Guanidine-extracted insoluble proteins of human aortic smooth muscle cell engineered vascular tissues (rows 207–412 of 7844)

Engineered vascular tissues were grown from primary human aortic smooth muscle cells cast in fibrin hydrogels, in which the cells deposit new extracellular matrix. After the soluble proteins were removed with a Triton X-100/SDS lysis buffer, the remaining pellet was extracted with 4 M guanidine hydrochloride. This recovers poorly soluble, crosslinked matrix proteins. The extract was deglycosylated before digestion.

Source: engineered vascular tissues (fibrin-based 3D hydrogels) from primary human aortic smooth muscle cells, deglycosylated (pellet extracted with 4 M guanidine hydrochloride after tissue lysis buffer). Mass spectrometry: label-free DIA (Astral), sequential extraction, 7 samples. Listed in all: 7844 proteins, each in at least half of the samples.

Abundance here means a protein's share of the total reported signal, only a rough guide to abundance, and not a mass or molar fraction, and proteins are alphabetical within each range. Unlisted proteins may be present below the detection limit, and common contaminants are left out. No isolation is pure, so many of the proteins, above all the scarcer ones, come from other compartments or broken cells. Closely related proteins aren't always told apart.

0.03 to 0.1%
• ACLY ATP-citrate synthase  annotated in: cytoplasm and cytosol
• ACOT7 Cytosolic acyl coenzyme A thioester hydrolase  annotated in: cytoplasm and cytosol
• ACTA2 Actin, aortic smooth muscle  annotated in: cytoplasm and cytoskeleton
• ACTR1B Beta-centractin  annotated in: cytoplasm and cytoskeleton
• ACTR3 Actin-related protein 3  annotated in: cytoplasm and cytoskeleton
• ADH5 Alcohol dehydrogenase class-3  annotated in: cytoplasm
• AEBP1 Adipocyte enhancer-binding protein 1  annotated in: secreted and cytoplasm
• AHCY Adenosylhomocysteinase  annotated in: cytoplasm and melanosome
• AK1 Adenylate kinase isoenzyme 1  annotated in: cytoplasm
• AKR1B1 Aldo-keto reductase family 1 member B1  annotated in: cytoplasm
• ANXA1 Annexin A1  annotated in: nucleus and cytoplasm
• ANXA4 Annexin A4  annotated in: zymogen granule membrane
• AP2A1 AP-2 complex subunit alpha-1  annotated in: cell membrane and membrane
• AP2A2 AP-2 complex subunit alpha-2  annotated in: cell membrane and membrane
• AP2B1 AP-2 complex subunit beta  annotated in: cell membrane and membrane
• AP2M1 AP-2 complex subunit mu  annotated in: cell membrane and membrane
• APRT Adenine phosphoribosyltransferase  annotated in: cytoplasm
• ARCN1 Coatomer subunit delta  annotated in: cytoplasm and Golgi
• ARF1 ADP-ribosylation factor 1  annotated in: Golgi and synapse
• ARHGAP1 Rho GTPase-activating protein 1  annotated in: cytoplasm
• ARL8B ADP-ribosylation factor-like protein 8B  annotated in: late endosome membrane and lysosome
• ARPC1B Actin-related protein 2/3 complex subunit 1B  annotated in: cytoplasm and cytoskeleton
• ARPC2 Actin-related protein 2/3 complex subunit 2  annotated in: cytoplasm and cytoskeleton
• ARPC3 Actin-related protein 2/3 complex subunit 3  annotated in: cytoplasm and cytoskeleton
• ARPC4 Actin-related protein 2/3 complex subunit 4  annotated in: cytoplasm and cytoskeleton
• ATP1A1 Sodium/potassium-transporting ATPase subunit alpha-1  annotated in: cell membrane and basolateral cell membrane
• ATP5F1C ATP synthase F(1) complex subunit gamma, mitochondrial  annotated in: mitochondrion
• ATP5PO ATP synthase peripheral stalk subunit OSCP, mitochondrial  annotated in: mitochondrion
• ATP6V0D1 V-type proton ATPase subunit d 1  annotated in: membrane and lysosome
• ATP6V1A V-type proton ATPase catalytic subunit A  annotated in: cytoplasm and cytosol
• ATP6V1B2 V-type proton ATPase subunit B, brain isoform  annotated in: apical cell membrane and melanosome
• BANF1 Barrier-to-autointegration factor  annotated in: nucleus and chromosome
• BLVRB Flavin reductase (NADPH)  annotated in: cytoplasm
• C4A Complement C4-A  annotated in: secreted and synapse
• CALD1 Caldesmon  annotated in: cytoplasm and cytoskeleton
• CAMK2D Calcium/calmodulin-dependent protein kinase type II subunit delta  annotated in: cell membrane and sarcolemma
• CAP1 Adenylyl cyclase-associated protein 1  annotated in: cell membrane
• CAV1 Caveolin-1  annotated in: Golgi and cell membrane
• CCT2 T-complex protein 1 subunit beta  annotated in: cytoplasm
• CCT3 T-complex protein 1 subunit gamma  annotated in: cytoplasm
• CCT5 T-complex protein 1 subunit epsilon  annotated in: cytoplasm and cytoskeleton
• CCT6A T-complex protein 1 subunit zeta  annotated in: cytoplasm
• CCT7 T-complex protein 1 subunit eta  annotated in: cytoplasm
• CCT8 T-complex protein 1 subunit theta  annotated in: cytoplasm and cytoskeleton
• CKAP4 Cytoskeleton-associated protein 4  annotated in: endoplasmic reticulum and cell membrane
• CLIC1 Chloride intracellular channel protein 1  annotated in: nucleus and cytoplasm
• CNN3 Calponin-3
• COL14A1 Collagen alpha-1(XIV) chain  annotated in: secreted and extracellular space
• COL18A1 Collagen alpha-1(XVIII) chain  annotated in: secreted and extracellular space
• COL4A1 Collagen alpha-1(IV) chain  annotated in: secreted and extracellular space
• COL4A2 Collagen alpha-2(IV) chain  annotated in: secreted and extracellular space
• COLGALT1 Procollagen galactosyltransferase 1  annotated in: endoplasmic reticulum
• COPA Coatomer subunit alpha  annotated in: cytoplasm and Golgi
• COPG1 Coatomer subunit gamma-1  annotated in: cytoplasm and Golgi
• CRYAB Alpha-crystallin B chain  annotated in: cytoplasm and nucleus
• DARS1 Aspartate--tRNA ligase, cytoplasmic  annotated in: cytoplasm and cytosol
• DBN1 Drebrin  annotated in: cytoplasm and cell projection
• DCN Decorin  annotated in: secreted and extracellular space
• DDOST Dolichyl-diphosphooligosaccharide--protein glycosyltransferase 48 kDa subunit  annotated in: endoplasmic reticulum
• DDX1 ATP-dependent RNA helicase DDX1  annotated in: nucleus and cytoplasm
• DDX39B Spliceosome RNA helicase DDX39B  annotated in: nucleus and cytoplasm
• DDX5 Probable ATP-dependent RNA helicase DDX5  annotated in: nucleus and nucleolus
• DES Desmin  annotated in: cytoplasm and myofibril
• DLST Dihydrolipoyllysine-residue succinyltransferase component of 2-oxoglutarate dehydrogenase complex, mitochondrial  annotated in: mitochondrion and nucleus
• DSTN Destrin
• ECM1 Extracellular matrix protein 1  annotated in: secreted and extracellular space
• EDIL3 EGF-like repeat and discoidin I-like domain-containing protein 3  annotated in: secreted
• EEF1B2 Elongation factor 1-beta
• EEF1D Elongation factor 1-delta  annotated in: nucleus
• EHD2 EH domain-containing protein 2  annotated in: cell membrane and membrane
• EIF4A1 Eukaryotic initiation factor 4A-I  annotated in: cytoplasm and perinuclear region
• EIF4A3 Eukaryotic initiation factor 4A-III  annotated in: nucleus and cytoplasm
• FASN Fatty acid synthase  annotated in: cytoplasm and melanosome
• FAU Ubiquitin-like FUBI-ribosomal protein eS30 fusion protein  annotated in: cytoplasm and nucleus
• FBN1 Fibrillin-1  annotated in: secreted and extracellular space
• FGF2 Fibroblast growth factor 2  annotated in: secreted and nucleus
• FH Fumarate hydratase, mitochondrial  annotated in: mitochondrion and cytoplasm
• FHL2 Four and a half LIM domains protein 2  annotated in: cytoplasm and nucleus
• FLNC Filamin-C  annotated in: cytoplasm and membrane
• GARS1 Glycine--tRNA ligase  annotated in: cytoplasm and cell projection
• GDF15 Growth/differentiation factor 15  annotated in: secreted
• GLB1 Beta-galactosidase  annotated in: lysosome and cytoplasm
• GPX1 Glutathione peroxidase 1  annotated in: cytoplasm and mitochondrion
• GSTP1 Glutathione S-transferase P  annotated in: cytoplasm and mitochondrion
• H1-0 Histone H1.0  annotated in: nucleus and chromosome
• HADHB Trifunctional enzyme subunit beta, mitochondrial  annotated in: mitochondrion and endoplasmic reticulum
• HDLBP Vigilin  annotated in: cytoplasm and nucleus
• HK1 Hexokinase-1  annotated in: mitochondrion and cytoplasm
• HLA-A HLA class I histocompatibility antigen, A alpha chain  annotated in: cell membrane and endoplasmic reticulum
• HMGA2 High mobility group protein HMGI-C  annotated in: nucleus
• HNRNPH2 Heterogeneous nuclear ribonucleoprotein H2  annotated in: nucleus and nucleoplasm
• HNRNPH3 Heterogeneous nuclear ribonucleoprotein H3  annotated in: nucleus
• HSD17B4 Peroxisomal multifunctional enzyme type 2  annotated in: peroxisome
• HSPA1A/HSPA1B Heat shock 70 kDa protein 1A  annotated in: cytoplasm and nucleus
• HYOU1 Hypoxia up-regulated protein 1  annotated in: endoplasmic reticulum
• IDH1 Isocitrate dehydrogenase [NADP] cytoplasmic  annotated in: cytoplasm and cytosol
• IQGAP1 Ras GTPase-activating-like protein IQGAP1  annotated in: cell membrane and nucleus
• KCTD12 BTB/POZ domain-containing protein KCTD12  annotated in: presynaptic cell membrane and postsynaptic cell membrane
• LAMC1 Laminin subunit gamma-1  annotated in: secreted and extracellular space
• LASP1 LIM and SH3 domain protein 1  annotated in: cytoplasm and cell cortex
• LDHA L-lactate dehydrogenase A chain  annotated in: cytoplasm
• LGALS3 Galectin-3  annotated in: cytoplasm and nucleus
• LMAN2 Vesicular integral-membrane protein VIP36  annotated in: endoplasmic reticulum and Golgi
• LOXL2 Lysyl oxidase homolog 2  annotated in: secreted and extracellular space
• MFGE8 Lactadherin  annotated in: membrane and secreted
• MIF Macrophage migration inhibitory factor  annotated in: secreted and cytoplasm
• MMP1 Interstitial collagenase  annotated in: secreted and extracellular space
• MT-CO2 Cytochrome c oxidase subunit 2  annotated in: mitochondrion
• NAMPT Nicotinamide phosphoribosyltransferase  annotated in: nucleus and cytoplasm
• NES Nestin
• NID2 Nidogen-2  annotated in: secreted and extracellular space
• NOP58 Nucleolar protein 58  annotated in: nucleus and nucleolus
• NT5E 5'-nucleotidase  annotated in: cell membrane
• P4HA1 Prolyl 4-hydroxylase subunit alpha-1  annotated in: endoplasmic reticulum
• P4HB Protein disulfide-isomerase  annotated in: endoplasmic reticulum and melanosome
• PA2G4 Proliferation-associated protein 2G4  annotated in: cytoplasm and nucleus
• PABPC1 Polyadenylate-binding protein 1  annotated in: cytoplasm and stress granule
• PCYOX1 Prenylcysteine oxidase 1  annotated in: lysosome
• PDIA4 Protein disulfide-isomerase A4  annotated in: endoplasmic reticulum and melanosome
• PDIA6 Protein disulfide-isomerase A6  annotated in: endoplasmic reticulum and cell membrane
• PDLIM7 PDZ and LIM domain protein 7  annotated in: cytoplasm and cytoskeleton
• PFKP ATP-dependent 6-phosphofructokinase, platelet type  annotated in: cytoplasm
• PGD 6-phosphogluconate dehydrogenase, decarboxylating  annotated in: cytoplasm
• PHB2 Prohibitin-2  annotated in: mitochondrion and cytoplasm
• PLOD1 Procollagen-lysine,2-oxoglutarate 5-dioxygenase 1  annotated in: rough endoplasmic reticulum membrane
• PLOD2 Procollagen-lysine,2-oxoglutarate 5-dioxygenase 2  annotated in: rough endoplasmic reticulum membrane
• PLS3 Plastin-3  annotated in: cytoplasm
• POLR2A DNA-directed RNA polymerase II subunit RPB1  annotated in: nucleus and cytoplasm
• PPP1CC Serine/threonine-protein phosphatase PP1-gamma catalytic subunit  annotated in: cytoplasm and nucleus
• PPP3CB Serine/threonine-protein phosphatase 2B catalytic subunit beta isoform  annotated in: cytoplasm
• PRDX3 Thioredoxin-dependent peroxide reductase, mitochondrial  annotated in: mitochondrion and cytoplasm
• PRDX5 Peroxiredoxin-5, mitochondrial  annotated in: mitochondrion and cytoplasm
• PRDX6 Peroxiredoxin-6  annotated in: cytoplasm and lysosome
• PSMC1 26S proteasome regulatory subunit 4  annotated in: cytoplasm and nucleus
• PSMC5 26S proteasome regulatory subunit 8  annotated in: cytoplasm and nucleus
• PSMC6 26S proteasome regulatory subunit 10B  annotated in: cytoplasm and nucleus
• PTGES3 Prostaglandin E synthase 3  annotated in: cytoplasm
• PTGIS Prostacyclin synthase  annotated in: endoplasmic reticulum
• RAB10 Ras-related protein Rab-10  annotated in: cytoplasmic vesicle membrane and Golgi
• RAB1B Ras-related protein Rab-1B  annotated in: cytoplasm and membrane
• RALA Ras-related protein Ral-A  annotated in: cell membrane and cleavage furrow
• RALY RNA-binding protein Raly  annotated in: nucleus
• RARS1 Arginine--tRNA ligase, cytoplasmic  annotated in: cytoplasm and cytosol
• RDX Radixin  annotated in: cell membrane and cytoplasm
• RPL21 Large ribosomal subunit protein eL21  annotated in: cytoplasm and cytosol
• RPL35 Large ribosomal subunit protein uL29  annotated in: cytoplasm
• RPL35A Large ribosomal subunit protein eL33  annotated in: cytoplasm
• RPL36A Large ribosomal subunit protein eL42  annotated in: cytoplasm
• RPL37A Large ribosomal subunit protein eL43  annotated in: cytoplasm
• RPN2 Dolichyl-diphosphooligosaccharide--protein glycosyltransferase subunit 2  annotated in: endoplasmic reticulum
• RPS12 Small ribosomal subunit protein eS12  annotated in: cytoplasm and nucleus
• RPS17 Small ribosomal subunit protein eS17  annotated in: cytoplasm and nucleus
• RPS24 Small ribosomal subunit protein eS24  annotated in: cytoplasm and nucleus
• RPS26 Small ribosomal subunit protein eS26  annotated in: cytoplasm and cytosol
• RPS28 Small ribosomal subunit protein eS28  annotated in: cytoplasm and cytosol
• RRBP1 Ribosome-binding protein 1  annotated in: endoplasmic reticulum
• RTCB RNA-splicing ligase RtcB homolog  annotated in: nucleus and cytoplasm
• SDCBP Syntenin-1  annotated in: cell junction and focal adhesion
• SEC23A Protein transport protein Sec23A  annotated in: cytoplasmic vesicle and copii-coated vesicle membrane
• SEC31A Protein transport protein Sec31A  annotated in: cytoplasm and cytoplasmic vesicle
• SEPTIN7 Septin-7  annotated in: cytoplasm and chromosome
• SEPTIN9 Septin-9  annotated in: cytoplasm and cytoskeleton
• SERPINE1 Plasminogen activator inhibitor 1  annotated in: secreted
• SHMT2 Serine hydroxymethyltransferase, mitochondrial  annotated in: mitochondrion and cytoplasm
• SMARCA5 SWI/SNF-related matrix-associated actin-dependent regulator of chromatin subfamily A member 5  annotated in: nucleus and chromosome
• SND1 Staphylococcal nuclease domain-containing protein 1  annotated in: cytoplasm and nucleus
• SNRPD3 Small nuclear ribonucleoprotein Sm D3  annotated in: cytoplasm and cytosol
• SNX3 Sorting nexin-3  annotated in: early endosome and cytoplasmic vesicle
• SPTAN1 Spectrin alpha chain, non-erythrocytic 1  annotated in: cytoplasm and cytoskeleton
• SPTBN1 Spectrin beta chain, non-erythrocytic 1  annotated in: cytoplasm and cytoskeleton
• SQOR Sulfide:quinone oxidoreductase, mitochondrial  annotated in: mitochondrion
• SRSF11 Serine/arginine-rich splicing factor 11  annotated in: nucleus
• SRSF2 Serine/arginine-rich splicing factor 2  annotated in: nucleus and nucleoplasm
• SSBP1 Single-stranded DNA-binding protein, mitochondrial  annotated in: mitochondrion
• SSR2 Translocon-associated protein subunit beta  annotated in: endoplasmic reticulum
• SSR4 Translocon-associated protein subunit delta  annotated in: endoplasmic reticulum
• TAF15 TATA-binding protein-associated factor 2N  annotated in: nucleus and cytoplasm
• TAGLN Transgelin  annotated in: cytoplasm
• TALDO1 Transaldolase  annotated in: nucleus and cytoplasm
• TCP1 T-complex protein 1 subunit alpha  annotated in: cytoplasm and cytosol
• THBS1 Thrombospondin-1  annotated in: secreted and cell surface
• TINAGL1 Tubulointerstitial nephritis antigen-like  annotated in: secreted
• TLN1 Talin-1  annotated in: cell projection and ruffle membrane
• TMED10 Transmembrane emp24 domain-containing protein 10  annotated in: endoplasmic reticulum and Golgi
• TNC Tenascin  annotated in: secreted and extracellular space
• TUBB2A Tubulin beta-2A chain  annotated in: cytoplasm and cytoskeleton
• UBA1 Ubiquitin-like modifier-activating enzyme 1  annotated in: cytoplasm and mitochondrion
• VDAC3 Non-selective voltage-gated ion channel VDAC3  annotated in: mitochondrion and membrane
• VPS26A Vacuolar protein sorting-associated protein 26A  annotated in: cytoplasm and endosome membrane
• XRCC5 X-ray repair cross-complementing protein 5  annotated in: nucleus and nucleolus
• XRCC6 X-ray repair cross-complementing protein 6  annotated in: nucleus and chromosome

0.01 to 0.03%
• CLU Clusterin  annotated in: secreted and cytoplasm
• COPB2 Coatomer subunit beta'  annotated in: cytoplasm and cytosol
• CSRP1 Cysteine and glycine-rich protein 1  annotated in: nucleus
• DYNC1H1 Cytoplasmic dynein 1 heavy chain 1  annotated in: cytoplasm and cytoskeleton
• ECHS1 Enoyl-CoA hydratase, mitochondrial  annotated in: mitochondrion
• FTH1 Ferritin heavy chain  annotated in: cytoplasm and lysosome
• GRN Progranulin  annotated in: secreted and lysosome
• H1-10 Histone H1.10  annotated in: nucleus and chromosome
• LIMS1 LIM and senescent cell antigen-like-containing domain protein 1  annotated in: cell junction and focal adhesion
• RAB11B Ras-related protein Rab-11B  annotated in: recycling endosome membrane and cytoplasmic vesicle
• RAB5A Ras-related protein Rab-5A  annotated in: cell membrane and early endosome membrane
• RPL38 Large ribosomal subunit protein eL38  annotated in: cytoplasm
• RSL1D1 Ribosomal L1 domain-containing protein 1  annotated in: nucleus and nucleolus
• RUVBL1 RuvB-like 1  annotated in: nucleus and nucleoplasm
• TAGLN2 Transgelin-2